**GDP-Man:Man(3)GlcNAc(2)-PP-Dol alpha-1,2-mannosyltransferase (ALG11), Homo sapiens [Q2TAA5] (entries 1 to 179 of 358)**

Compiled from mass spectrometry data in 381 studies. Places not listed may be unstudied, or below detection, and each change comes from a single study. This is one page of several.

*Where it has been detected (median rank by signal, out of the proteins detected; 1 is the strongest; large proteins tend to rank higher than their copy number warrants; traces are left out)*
vertebra bone marrow — #730 of 5400 (1 study)
IMR-90 cells — #1200 of 7500 (1 study)
pelvis bone marrow — #1000 of 5500 (1 study)
OVCAR-3 cells — #1600 of 7300 (1 study)
cultured adipocytes — #1500 of 6000 (1 study)
Merkel cell carcinoma xenograft tumor (Homo sapiens with Mus musculus) — #2200 of 11000 (1 study)
mesenchymal stem cells — #2000 of 6800 (3 studies, 1500 to 4000)
HCT-15 cells — #1800 of 5400 (1 study)
osteoblasts — #2100 of 7100 (1 study)
induced hepatocytes — #1900 of 5900 (1 study)
valve interstitial cells — #2200 of 7600 (1 study)
colorectal tumor — #2300 of 8000 (2 studies, 1300 to 3200)
iPSC-derived endothelial cells — #2100 of 6700 (1 study)
exocrine pancreas — #2000 of 5800 (2 studies, 970 to 3000)
iPSC-derived astrocytes — #2200 of 6800 (3 studies, 2000 to 4500)
PSN1 cells — #2600 of 8900 (1 study)
NCI-H23 cells — #2100 of 6100 (2 studies, 2100 to 2200)
skull bone marrow — #1900 of 4300 (1 study)
bone marrow mesenchymal stem cells — #2400 of 7100 (1 study)
organotypic epidermis — #2400 of 6700 (1 study)
placenta barrier model — #2500 of 7000 (1 study)
articular chondrocytes — #2500 of 7200 (1 study)
kidney — #2400 of 6400 (1 study)
skin fibroblasts — #2600 of 7300 (2 studies, 1900 to 3300)
iPSC-derived dopaminergic neurons — #2900 of 8800 (1 study)
nasal mucosa — #1900 of 4000 (1 study)
thoracic aorta — #2500 of 6800 (1 study)
hESC-derived organoids — #2600 of 7200 (1 study)
MDA-MB-415 cells — #2000 of 4000 (1 study)
hepatocytes — #2300 of 5100 (3 studies, 2100 to 2800)
iPSC-derived cardiomyocytes — #2600 of 6500 (3 studies, 800 to 3600)
limbal epithelial stem cells — #2000 of 4100 (1 study)
dermal fibroblasts — #2400 of 5700 (5 studies, 1800 to 3500)
trophectoderm-like cells — #3000 of 8600 (1 study)
intestinal epithelial cell monolayers — #2400 of 5500 (1 study)
Mast97 cells — #3100 of 8700 (1 study)
olfactory mucosa — #1900 of 3300 (1 study)
HBLAK cells — #1600 of 2400 (1 study)
jejunal enterocytes — #2600 of 6200 (1 study)
anterior lens capsule — #2500 of 5500 (1 study)
gingival fibroblasts (Homo sapiens with Human alphaherpesvirus 1) — #2400 of 5200 (1 study)
head and neck squamous cell carcinoma tumor — #3200 of 9200 (1 study)
craniopharyngioma — #2000 of 3600 (1 study)
CD4+ T cells — #3100 of 7700 (1 study)
THP-1 macrophages — #2600 of 5600 (3 studies, 2400 to 3200)
BT-20 cells — #2700 of 6000 (2 studies, 2000 to 3500)
MAST109 cells — #3300 of 8700 (1 study)
PEO1 cells — #2800 of 6300 (1 study)
bile duct — #2400 of 4600 (1 study)
HepG2 cells — #3200 of 7700 (13 studies, middle half 2900 to 3800)
differentiated neurons — #2000 of 3200 (1 study)
THP-1 macrophages (Homo sapiens with Vaccinia virus) — #3100 of 7200 (1 study)
skin organoid epidermis — #3000 of 7100 (1 study)
skeletal muscle — #2500 of 4900 (2 studies, 2500 to 2600)
KCNR cells — #3400 of 8700 (1 study)
HFFF-TERT fibroblasts (Homo sapiens with Vaccinia virus) — #3100 of 6900 (2 studies, 2400 to 3800)
pleura — #2800 of 5500 (1 study)
BE(2)-C cells — #3200 of 7400 (1 study)
pancreas — #3000 of 6300 (2 studies, 2900 to 3000)
synovial membrane — #3100 of 7000 (1 study)
HL-60 cells — #2900 of 5700 (3 studies, 2800 to 3800)
OV231 cells — #3200 of 7200 (1 study)
brain organoids (Homo sapiens with Oropouche virus) — #2700 of 5200 (1 study)
pancreatic islets — #3200 of 6900 (1 study)
HFFF-TERT fibroblasts — #3200 of 6900 (2 studies, 2500 to 3800)
hepatic stellate cells — #3100 of 6400 (1 study)
blastocyst — #2900 of 5800 (1 study)
osteosarcoma cells — #3200 of 7100 (1 study)
neutrophils — #2700 of 5000 (1 study)
blood — #2300 of 3400 (1 study)
intestinal organoid monolayers (Homo sapiens with microbial community) — #3100 of 6300 (1 study)
LS180 cells — #4100 of 11000 (1 study)
D283 Med cells — #3800 of 9600 (1 study)
neuroepithelial stem cells — #2200 of 3200 (1 study)
granulosa cells — #2800 of 5200 (2 studies, 2500 to 3200)
blood outgrowth endothelial cells — #3600 of 8300 (1 study)
induced pluripotent stem cells — #3500 of 7800 (12 studies, middle half 2700 to 4200)
patient-derived tumoroids — #3200 of 6600 (1 study)
lentoid bodies — #3800 of 8700 (1 study)
liver — #2800 of 5000 (12 studies, middle half 2500 to 3200)
HCT116 cells — #3700 of 8500 (6 studies, 2500 to 5800)
SW1463 cells — #3800 of 8600 (1 study)
iPSC-derived microglia — #3400 of 6700 (2 studies, 3200 to 3500)
urothelial cells (Homo sapiens with BK polyomavirus) — #3600 of 7500 (1 study)
temporal artery — #2700 of 4200 (1 study)
AGS cells — #3000 of 5300 (3 studies, 2500 to 4500)
bladder cancer cell lines — #2900 of 4900 (1 study)
white matter — #3400 of 6900 (1 study)
enteroids — #3300 of 6300 (1 study)
prostate cancer organoids — #3500 of 7100 (1 study)
fibroblasts (Homo sapiens with Human betaherpesvirus 5) — #3500 of 6900 (1 study)
DLD-1 cells — #4000 of 8900 (3 studies, 3700 to 4700)
giant cell tumor of bone cells — #3500 of 7000 (1 study)
iPSC-derived cardiac cells — #3500 of 6800 (1 study)
urothelial cells — #3700 of 7500 (1 study)
adrenal gland — #3500 of 6900 (2 studies, 2900 to 4200)
medulloblastoma tumor — #3900 of 8300 (1 study)
jejunal mucosa — #3400 of 6400 (1 study)
COR-L24 cells — #3900 of 8500 (1 study)
occipital artery — #2800 of 4200 (1 study)
heart left ventricle — #3500 of 6800 (2 studies, 3400 to 3700)
cholangiocytes — #3700 of 7500 (1 study)
iPSC-derived midbrain progenitor cells — #3500 of 6700 (1 study)
SH-SY5Y cells — #3900 of 8000 (10 studies, middle half 3700 to 4400)
OKF6/TERT1 cells — #2800 of 4100 (1 study)
liver endothelial cells — #4000 of 8400 (1 study)
Ishikawa cells — #3600 of 6800 (1 study)
N/TERT-1 keratinocytes — #3700 of 6900 (1 study)
left ventricle — #3600 of 6700 (2 studies, 3200 to 4100)
LNCaP cells — #3500 of 6300 (3 studies, 2700 to 6000)
liver spheroids — #3400 of 5900 (1 study)
proximal tubular epithelial cells — #3600 of 6400 (1 study)
HFF-1 cells (Homo sapiens with Human betaherpesvirus 5) — #3200 of 5100 (1 study)
carotid atherosclerotic plaque — #3000 of 4400 (1 study)
microglia — #3800 of 7200 (1 study)
induced neurons — #3900 of 7600 (3 studies, 3600 to 5000)
hTERT RPE-1 cells — #4000 of 7800 (2 studies, 3300 to 4700)
THP-1 cells — #3500 of 6100 (2 studies, 3000 to 4100)
dermal microvascular endothelial cells — #3600 of 6500 (1 study)
monocyte-derived macrophages — #3400 of 5800 (4 studies, 3100 to 3800)
cardiac endothelial cells — #4200 of 8400 (1 study)
lymphoma cell lines — #4300 of 9100 (1 study)
MV4-11 cells — #4100 of 8100 (2 studies, 3400 to 4800)
peripheral blood mononuclear cells — #3600 of 6300 (2 studies, 3300 to 3900)
Huh7 cells (Homo sapiens with Severe acute respiratory syndrome coronavirus 2) — #4000 of 7600 (1 study)
colorectal cancer organoids — #3600 of 6200 (1 study)
SW480 cells — #4100 of 7900 (5 studies, 2400 to 4600)
bone marrow mesenchymal stromal cells — #3200 of 4800 (2 studies, 2500 to 3900)
jejunal enteroids — #3800 of 6700 (1 study)
ovarian tumor — #4000 of 7700 (2 studies, 3600 to 4500)
liver metastasis — #3900 of 7000 (1 study)
retinal pigment epithelium — #3900 of 7100 (1 study)
T47D cells — #3400 of 5300 (2 studies, 2300 to 4400)
renal proximal tubular epithelial cells (Homo sapiens with BK polyomavirus) — #4000 of 7500 (1 study)
medulloblastoma — #4100 of 7700 (2 studies, 3800 to 4300)
NCI-H929 cells — #4300 of 8500 (1 study)
fibroblasts (Homo sapiens with human cytomegalovirus) — #3800 of 6600 (1 study)
iPSC-derived neurons — #4000 of 7500 (4 studies, 3100 to 4300)
MCF10A cells — #4100 of 7800 (2 studies, 3300 to 5000)
embryonic stem cells — #4200 of 8100 (4 studies, 4000 to 6100)
blood neutrophils — #3300 of 5000 (1 study)
MCF7 cells — #4300 of 8400 (2 studies, 4100 to 4500)
HEK293T cells — #4000 of 7400 (11 studies, middle half 2800 to 4900)
HT-29 cells — #4200 of 8000 (4 studies, 2000 to 4500)
fibroblasts — #4000 of 7200 (2 studies, 3800 to 4200)
neural stem cells — #4300 of 8400 (2 studies, 4300 to 4400)
SW620 cells — #4000 of 7200 (2 studies, 3500 to 4500)
TT cells — #4300 of 8100 (1 study)
lung endothelial cells — #4400 of 8500 (1 study)
melanoma cells — #4100 of 7400 (1 study)
embryoid bodies — #3300 of 4700 (1 study)
renal proximal tubular epithelial cells — #4200 of 7500 (1 study)
kidney endothelial cells — #4400 of 8500 (1 study)
iPSC-derived neural cells — #4400 of 8300 (1 study)
Capan-2 cells — #3400 of 4900 (1 study)
Huh7 cells — #4200 of 7500 (8 studies, middle half 3800 to 4600)
H460 cells — #3900 of 6500 (1 study)
A549 cells — #4300 of 7700 (8 studies, middle half 4000 to 5100)
GP2d cells — #4000 of 6700 (1 study)
H441 cells — #4200 of 7600 (1 study)
T-REx-293 cells — #4600 of 8900 (1 study)
TIG-3 cells — #4000 of 6700 (1 study)
iPSC-derived macrophages — #4100 of 7200 (2 studies, 3300 to 5000)
aortic endothelial cells — #4500 of 8600 (1 study)
cancer-associated fibroblasts — #4000 of 6700 (2 studies, 4000 to 4100)
ML-2 cells — #3700 of 5800 (1 study)
iPSC-derived midbrain dopaminergic neurons — #4000 of 6800 (2 studies, 4000 to 4100)
Calu-3 cells — #4200 of 7400 (2 studies, 4100 to 4400)
interventricular septum — #3700 of 5400 (1 study)
SU.86.86 cells — #4400 of 7900 (1 study)
MEG-01 cells — #4200 of 7300 (2 studies, 3700 to 4700)
liver sinusoidal endothelial cells — #4100 of 6800 (1 study)
HEK293 cells — #4300 of 7700 (17 studies, middle half 3400 to 4900)
PLB-985 cells — #3800 of 5900 (1 study)
HFF-1 cells — #4200 of 7200 (2 studies, 3500 to 5000)
brain endothelial cells — #4600 of 8500 (1 study)
KYSE-270 cells — #4600 of 8300 (1 study)
HUVEC — #4400 of 7500 (4 studies, 3800 to 4600)
endothelial colony forming cells — #4600 of 8300 (1 study)